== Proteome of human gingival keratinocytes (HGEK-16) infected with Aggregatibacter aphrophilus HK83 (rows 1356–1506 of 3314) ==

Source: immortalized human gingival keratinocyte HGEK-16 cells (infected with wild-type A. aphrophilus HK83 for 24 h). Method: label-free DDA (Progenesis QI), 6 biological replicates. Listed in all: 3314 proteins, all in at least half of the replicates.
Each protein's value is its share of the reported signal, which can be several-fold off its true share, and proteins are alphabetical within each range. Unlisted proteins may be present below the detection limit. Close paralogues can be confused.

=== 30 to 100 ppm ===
- ABI1
- ACADVL
- ADAR
- ADJ80_04790 from Aggregatibacter aphrophilus
- ALDH4A1
- AP1M1
- ARF6
- ASNS
- ASPH
- ATAD3A
- ATG3/KRT24
- ATP5IF1
- ATP6V0D1
- ATP6V1H
- BCAM
- C11orf68
- C1orf123
- CA2
- CALML5
- CHTOP
- CISD1
- CISD2
- CKAP5
- COPS4
- CPNE3
- CRABP2
- CTBP1
- CTPS1
- DAZAP1
- DCTN1
- DDX18
- DGKA
- DLAT
- DNAJC7
- DNASE2
- DR1
- DYNLL2
- ECHDC3
- EIF2AK2
- EPB41L2
- EPS8L2
- ERGIC1
- FAM160B1
- FBXO2
- FTSJ3
- GBP1
- GDI1
- GLS
- GPX1
- GSK3B
- HDGFL2
- HGS
- HIBADH
- IFIT1
- IL1A
- IMPA1
- IPO4
- KNTC1
- KYNU
- LAMTOR3
- LRPAP1
- LSM6
- LSS
- LUC7L2
- LYPLA2
- MAP2K2
- MLEC
- MOGS
- MP68
- MRI1
- MRPL49
- MTHFD2
- MTPN
- MTREX
- MYG1
- MYL6B
- NAA10
- NCSTN
- NDUFS1
- NDUFS3
- NENF
- NHP2
- NIPSNAP1
- NNT
- NOP2
- NPC1
- NUDCD2
- NUDT9
- NUMA1
- NUP43
- OGA
- OXSR1
- P4HA1
- P4HA2
- PAPSS1
- PCK2
- PCNP
- PCYT1A
- PFAS
- PFKL
- PFKM
- PGM2
- PI4K2A
- PLOD1
- POLR2H
- POR
- PPIF
- PPP1CB
- PSMA4
- PTGFRN
- PYM1
- RAB21
- RAB32
- RAB3D
- RBM17
- RFC2
- RNF114
- RPA1
- RPL31
- RPL34
- rplL from Aggregatibacter aphrophilus
- SCARB1
- SCFD1
- SERPINB6
- SH3BGRL
- SMC2
- SMU1
- SNAP29
- SNRNP200
- SNRPF
- SRP19
- STX18
- TAP2
- TJP1
- TM9SF3
- TNC
- TOP2A
- TOR1AIP2
- TPM2
- TRIP10
- TRIP13
- TSFM
- TTN
- TUBG1
- TXN2
- UBE2C
- UMPS
- UQCRQ
- USP10
- ZC3HAV1
- ZNF207